Uncharacterized protein (NEFH), Macaca mulatta [F7G5S6]

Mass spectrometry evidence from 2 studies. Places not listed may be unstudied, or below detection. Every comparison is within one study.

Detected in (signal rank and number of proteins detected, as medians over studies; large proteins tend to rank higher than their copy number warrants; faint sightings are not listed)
hypothalamus: no. 150 of 6100 (1 study)
facial skin: no. 150 of 3400 (1 study)
kidney: no. 270 of 5900 (1 study)
supramarginal gyrus: no. 490 of 6200 (1 study)
hippocampus: no. 560 of 5800 (1 study)
superior temporal gyrus: no. 650 of 6000 (1 study)
frontal pole: no. 870 of 6000 (1 study)
uterus: no. 2300 of 4800 (1 study)
ovary: no. 2900 of 4400 (1 study)
spleen: no. 3800 of 6400 (1 study)

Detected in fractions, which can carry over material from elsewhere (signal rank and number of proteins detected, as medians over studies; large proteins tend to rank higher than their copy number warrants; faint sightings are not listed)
prefrontal cortex, heat-stable fraction: no. 41 of 1200 (1 study)